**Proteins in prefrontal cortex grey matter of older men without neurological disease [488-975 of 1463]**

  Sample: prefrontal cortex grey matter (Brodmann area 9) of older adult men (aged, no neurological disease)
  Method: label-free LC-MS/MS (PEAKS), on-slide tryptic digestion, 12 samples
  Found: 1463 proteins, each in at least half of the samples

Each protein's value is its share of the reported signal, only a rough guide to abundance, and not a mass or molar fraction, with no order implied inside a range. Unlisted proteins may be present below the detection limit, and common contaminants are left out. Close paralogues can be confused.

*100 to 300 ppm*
  ABHD10 [Q9NUJ1]
  ACLY [P53396]
  ACP1 [P24666]
  ACTN2 [P35609]
  ACTR1A [P61163]
  ACTR3 [P61158]
  ADH5 [P11766]
  AGK [Q53H12]
  AHCY [P23526]
  AHNAK [Q09666]
  AIFM1 [O95831]
  AK3 [Q9UIJ7]
  AKAP12 [Q02952]
  ALDH1L1 [O75891]
  AP1B1 [Q10567]
  AP3B2 [Q13367]
  AP3D1 [O14617]
  APOE [P02649]
  APOL2 [Q9BQE5]
  ARHGAP1 [Q07960]
  ARHGDIA [P52565]
  ARPC1A [Q92747]
  ARPC5L [Q9BPX5]
  ATP2B3 [Q16720]
  ATP8A1 [Q9Y2Q0]
  AUH [Q13825]
  BAIAP2 [Q9UQB8]
  BLVRB [P30043]
  C1QBP [Q07021]
  CACNA2D1 [P54289]
  CALM1 [P62158]
  CAMK2G [Q13555]
  CAP1 [Q01518]
  CD99L2 [Q8TCZ2]
  CDC37 [Q16543]
  CDC42 [P60953]
  CDK5 [Q00535]
  CKAP5 [Q14008]
  CNRIP1 [Q96F85]
  COL4A1 [P02462]
  COTL1 [Q14019]
  COX7A2L [O14548]
  CPLX2 [Q6PUV4]
  CRYZ [Q08257]
  CSTB [P04080]
  CTBP1 [Q13363]
  CYRIB [Q9NUQ9]
  DBI [P07108]
  DCLK1 [O15075]
  DCTN1 [Q14203]
  DECR1 [Q16698]
  DMTN [Q08495]
  DNAJC6 [O75061]
  DPYSL4 [O14531]
  DYNC1I1 [O14576]
  DYNC1LI2 [O43237]
  EDNRB [P24530]
  EEA1 [Q15075]
  EEF1B2 [P24534]
  EIF5A [P63241]
  EPB41L2 [O43491]
  ESD [P10768]
  FAM162A [Q96A26]
  FASN [P49327]
  FHL1 [Q13642]
  FTL [P02792]
  FXYD6 [Q9H0Q3]
  GABARAPL2 [P60520]
  GARS1 [P41250]
  GATD3 [P0DPI2]
  GET3 [O43681]
  GNAI2 [P04899]
  GNAQ [P50148]
  GNAZ [P19086]
  GNB2 [P62879]
  GNG12 [Q9UBI6]
  GNG3 [P63215]
  GPD1L [Q8N335]
  GPX1 [P07203]
  GSTM2 [P28161]
  H2AC20 [Q16777]
  HACD3 [Q9P035]
  HADH [Q16836]
  HAPLN2 [Q9GZV7]
  HBD [P02042]
  HNRNPA3 [P51991]
  HNRNPD [Q14103]
  ICAM5 [Q9UMF0]
  KIF21A [Q7Z4S6]
  KPNB1 [Q14974]
  LANCL2 [Q9NS86]
  LMNB2 [Q03252]
  LRPPRC [P42704]
  MAPRE2 [Q15555]
  MTCH2 [Q9Y6C9]
  MYH9 [P35579]
  MYL12A [P19105]
  MYL6 [P60660]
  NARS1 [O43776]
  NDRG4 [Q9ULP0]
  NDUFA2 [O43678]
  NDUFA8 [P51970]
  NDUFB1 [O75438]
  NDUFB11 [Q9NX14]
  NDUFS4 [O43181]
  NDUFS5 [O43920]
  NECAP1 [Q8NC96]
  NME1 [P15531]
  NPTX1 [Q15818]
  NTM [Q9P121]
  NUTF2 [P61970]
  OGDHL [Q9ULD0]
  OLA1 [Q9NTK5]
  PADI2 [Q9Y2J8]
  PAK1 [Q13153]
  PCBP1 [Q15365]
  PDCD6IP [Q8WUM4]
  PDHX [O00330]
  PDXK [O00764]
  PFKL [P17858]
  PHYHIPL [Q96FC7]
  PIN1 [Q13526]
  PIP4K2B [P78356]
  PITPNA [Q00169]
  PLPP3 [O14495]
  PPP3CB [P16298]
  PRKCB [P05771]
  PRKCG [P05129]
  PRXL2A [Q9BRX8]
  PSMB6 [P28072]
  PTGES3 [Q15185]
  PTPN11 [Q06124]
  PYGM [P11217]
  RAB14 [P61106]
  RAB1A [P62820]
  RAB35 [Q15286]
  RAB3C [Q96E17]
  RAB6A [P20340]
  REEP5 [Q00765]
  RHOB [P62745]
  RIDA [P52758]
  RPH3A [Q9Y2J0]
  RPL4 [P36578]
  RPL7 [P18124]
  RPLP0 [P05388]
  RPS16 [P62249]
  RPS18 [P62269]
  RPS3 [P23396]
  S100B [P04271]
  SCAI [Q8N9R8]
  SEC23A [Q15436]
  SEPTIN6 [Q14141]
  SERPINA1 [P01009]
  SH3GL3 [Q99963]
  SLC30A3 [Q99726]
  SLC4A4 [Q9Y6R1]
  ST13 [P50502]
  STMN1 [P16949]
  SYN3 [O14994]
  TF [P02787]
  TLN2 [Q9Y4G6]
  TMOD2 [Q9NZR1]
  TPM3 [P06753]
  TPP1 [O14773]
  TRIM2 [Q9C040]
  TTYH1 [Q9H313]
  TUBB6 [Q9BUF5]
  UQCRB [P14927]
  UQCRFS1 [P47985]
  UQCRQ [O14949]
  USP14 [P54578]
  VAPB [O95292]
  VAT1L [Q9HCJ6]
  VTA1 [Q9NP79]
  XRCC6 [P12956]

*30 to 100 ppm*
  ACAA2 [P42765]
  ACTR1B [P42025]
  ACYP2 [P14621]
  ADAM22 [Q9P0K1]
  AGL [P35573]
  AHNAK2 [Q8IVF2]
  AHSA1 [O95433]
  AKR1A1 [P14550]
  AKR7A2 [O43488]
  ANXA4 [P09525]
  AP1G1 [O43747]
  APOO [Q9BUR5]
  ARF4 [P18085]
  ARF5 [P84085]
  ARL6IP1 [Q15041]
  ARL8B [Q9NVJ2]
  ATCAY [Q86WG3]
  ATIC [P31939]
  ATP12A [P54707]
  ATP5MJ [P56378]
  ATP6V1F [Q16864]
  ATP6V1G2 [O95670]
  BCAP31 [P51572]
  BDH1 [Q02338]
  BLVRA [P53004]
  CAB39 [Q9Y376]
  CADM1 [Q9BY67]
  CADM4 [Q8NFZ8]
  CALU [O43852]
  CAPZA1 [P52907]
  CD200 [P41217]
  CHCHD3 [Q9NX63]
  CHL1 [O00533]
  CLDN11 [O75508]
  CMPK1 [P30085]
  CNN3 [Q15417]
  CNTNAP2 [Q9UHC6]
  COL4A2 [P08572]
  COPS2 [P61201]
  COPS6 [Q7L5N1]
  CORO2B [Q9UQ03]
  COX6B1 [P14854]
  CRAT [P43155]
  CRIP2 [P52943]
  CRKL [P46109]
  CSNK2B [P67870]
  CTSB [P07858]
  CTTN [Q14247]
  CUL3 [Q13618]
  CYB5B [O43169]
  CYRIA [Q9H0Q0]
  DARS1 [P14868]
  DBNL [Q9UJU6]
  DBT [P11182]
  DDB1 [Q16531]
  DDX1 [Q92499]
  DGLUCY [Q7Z3D6]
  DMXL2 [Q8TDJ6]
  DNAJA2 [O60884]
  DPP10 [Q8N608]
  DUSP3 [P51452]
  EEF1D [P29692]
  EFHD2 [Q96C19]
  EIF4H [Q15056]
  ELOB [Q15370]
  ELOC [Q15369]
  ENOPH1 [Q9UHY7]
  EPS15L1 [Q9UBC2]
  ETFA [P13804]
  EZR [P15311]
  FABP5 [Q01469]
  FARSA [Q9Y285]
  FDPS [P14324]
  FIS1 [Q9Y3D6]
  FKBP4 [Q02790]
  FN3K [Q9H479]
  FN3KRP [Q9HA64]
  GABBR1 [Q9UBS5]
  GAD2 [Q05329]
  GDAP1L1 [Q96MZ0]
  GGCT [O75223]
  GLOD4 [Q9HC38]
  GMFB [P60983]
  GNAI1 [P63096]
  GRHPR [Q9UBQ7]
  H2AZ1 [P0C0S5]
  HDHD2 [Q9H0R4]
  HEBP1 [Q9NRV9]
  HEPACAM [Q14CZ8]
  HMOX2 [P30519]
  HNRNPH3 [P31942]
  HNRNPL [P14866]
  HNRNPM [P52272]
  HOMER1 [Q86YM7]
  HP [P00738]
  HP1BP3 [Q5SSJ5]
  HSD17B10 [Q99714]
  HSPA4L [O95757]
  IGHG1 [P01857]
  ILF2 [Q12905]
  IQSEC1 [Q6DN90]
  KCNAB2 [Q13303]
  KCTD12 [Q96CX2]
  KCTD16 [Q68DU8]
  KIF2A [O00139]
  KLC1 [Q07866]
  LASP1 [Q14847]
  LGALSL [Q3ZCW2]
  LGI1 [O95970]
  LHPP [Q9H008]
  LIN7A [O14910]
  LMNA [P02545]
  LONP1 [P36776]
  MAOA [P21397]
  MAP1LC3A [Q9H492]
  MAP2K4 [P45985]
  MATR3 [P43243]
  ME1 [P48163]
  MICOS13 [Q5XKP0]
  MLC1 [Q15049]
  MLF2 [Q15773]
  MPI [P34949]
  MSN [P26038]
  MT-ATP6 [P00846]
  MTCH1 [Q9NZJ7]
  MTHFD1 [P11586]
  MTPN [P58546]
  MYADM [Q96S97]
  NAP1L1 [P55209]
  NAP1L4 [Q99733]
  NAXE [Q8NCW5]
  NCALD [P61601]
  NCAN [O14594]
  NCEH1 [Q6PIU2]
  NCL [P19338]
  NDUFA11 [Q86Y39]
  NDUFA3 [O95167]
  NDUFA7 [O95182]
  NDUFB6 [O95139]
  NDUFS6 [O75380]
  NECAB1 [Q8N987]
  NHERF1 [O14745]
  NIPSNAP3A [Q9UFN0]
  NPLOC4 [Q8TAT6]
  NPM1 [P06748]
  NRGN [Q92686]
  NRXN1 [Q9ULB1]
  NTRK2 [Q16620]
  OAT [P04181]
  OCIAD1 [Q9NX40]
  OLFM1 [Q99784]
  OPALIN [Q96PE5]
  PAFAH1B2 [P68402]
  PAICS [P22234]
  PC [P11498]
  PCBP2 [Q15366]
  PCSK1N [Q9UHG2]
  PCYOX1 [Q9UHG3]
  PCYT2 [Q99447]
  PDE1B [Q01064]
  PDE2A [O00408]
  PDIA6 [Q15084]
  PGAM5 [Q96HS1]
  PI4KA [P42356]
  PIP4K2A [P48426]
  PIP4K2C [Q8TBX8]
  PIP5K1C [O60331]
  PLXNA1 [Q9UIW2]
  POTEKP [Q9BYX7]
  PPA1 [Q15181]
  PPIB [P23284]
  PPM1H [Q9ULR3]
  PPP3R1 [P63098]
  PPT1 [P50897]
  PREPL [Q4J6C6]
  PRKACB [P22694]
  PRKAR2A [P13861]
  PRKCE [Q02156]
  PRKCSH [P14314]
  PRPS1 [P60891]
  PSMA6 [P60900]
  PSMA7 [O14818]
  PSMB3 [P49720]
  PSMD2 [Q13200]
  PTGDS [P41222]
  RAB11B [Q15907]
  RAB18 [Q9NP72]
  RAB5A [P20339]
  RAB5B [P61020]
  RAB5C [P51148]
  RAB6B [Q9NRW1]
  RAC1 [P63000]
  RACK1 [P63244]
  RALA [P11233]
  RCN2 [Q14257]
  RNH1 [P13489]
  RPL13 [P26373]
  RPL13A [P40429]
  RPL17 [P18621]
  RPL18 [Q07020]
  RPL23 [P62829]
  RPL6 [Q02878]
  RPL7A [P62424]
  RPL9 [P32969]
  RPLP2 [P05387]
  RPS14 [P62263]
  RPS15A [P62244]
  RPS2 [P15880]
  RPS20 [P60866]
  RPS4X [P62701]
  RPS6 [P62753]
  RPS7 [P62081]
  RPS9 [P46781]
  S100A1 [P23297]
  SAMM50 [Q9Y512]
  SARS1 [P49591]
  SCARB2 [Q14108]
  SCCPDH [Q8NBX0]
  SEC22B [O75396]
  SEPTIN4 [O43236]
  SFPQ [P23246]
  SFXN3 [Q9BWM7]
  SGIP1 [Q9BQI5]
  SH3BGRL [O75368]
  SHROOM3 [Q8TF72]
  SLC1A4 [P43007]
  SLC2A1 [P11166]
  SLC32A1 [Q9H598]
  SLC44A2 [Q8IWA5]
  SLC4A10 [Q6U841]
  SLC6A1 [P30531]
  SLC6A17 [Q9H1V8]
  SNX3 [O60493]
  SNX4 [O95219]
  STK39 [Q9UEW8]
  STX7 [O15400]
  SVIP [Q8NHG7]
  TBC1D24 [Q9ULP9]
  TFG [Q92734]
  TMEM30A [Q9NV96]
  TMEM65 [Q6PI78]
  TMT1A [Q9H8H3]
  TOLLIP [Q9H0E2]
  TOM1 [O60784]
  TOM1L2 [Q6ZVM7]
  TOMM22 [Q9NS69]
  TPD52 [P55327]
  TPM4 [P67936]
  TPPP3 [Q9BW30]
  TPRG1L [Q5T0D9]
  TPT1 [P13693]
  TRAP1 [Q12931]
  TSN [Q15631]
  TSPAN7 [P41732]
  TTYH2 [Q9BSA4]
  TUBB8 [Q3ZCM7]
  TXN [P10599]
  UBE2M [P61081]
  UQCR11 [O14957]
  VPS13D [Q5THJ4]
  WARS1 [P23381]
  WASF1 [Q92558]
  WDR7 [Q9Y4E6]
  XRCC5 [P13010]
  YARS1 [P54577]

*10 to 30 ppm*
  ABLIM2 [Q6H8Q1]
  ACSL6 [Q9UKU0]
  ACTR3B [Q9P1U1]
  AK5 [Q9Y6K8]
  AP1M1 [Q9BXS5]
  CACYBP [Q9HB71]
  CAPN1 [P07384]
  CDH13 [P55290]
  CLASP2 [O75122]
  CLIC4 [Q9Y696]
  COPS8 [Q99627]
  CORO1C [Q9ULV4]
  DCLK2 [Q8N568]
  DCXR [Q7Z4W1]
  DIRAS2 [Q96HU8]
  DLG2 [Q15700]
  DNAJA1 [P31689]
  ENDOD1 [O94919]
  FECH [P22830]
  GSTT2 [P0CG29]
  HNRNPH2 [P55795]
  HPCA [P84074]
  HPCAL1 [P37235]
  HPCAL4 [Q9UM19]
  IGKC [P01834]
  LAMP1 [P11279]
  LARP1 [Q6PKG0]
  MCTS1 [Q9ULC4]
  MT-ND2 [P03891]
  NCKIPSD [Q9NZQ3]
  PDIA4 [P13667]
  PPP2R5D [Q14738]
  PSMA3 [P25788]
  PSMA4 [P25789]
  PSMB2 [P49721]
  PSMD11 [O00231]
  RPL27 [P61353]
  RPL27A [P46776]
  RPL3 [P39023]
  RPL35A [P18077]
  RPS25 [P62851]
  RPS3A [P61247]
  SLC44A1 [Q8WWI5]
  SRCIN1 [Q9C0H9]
  SYNCRIP [O60506]
  TIMM50 [Q3ZCQ8]
  TMEM126A [Q9H061]
  VPS26B [Q4G0F5]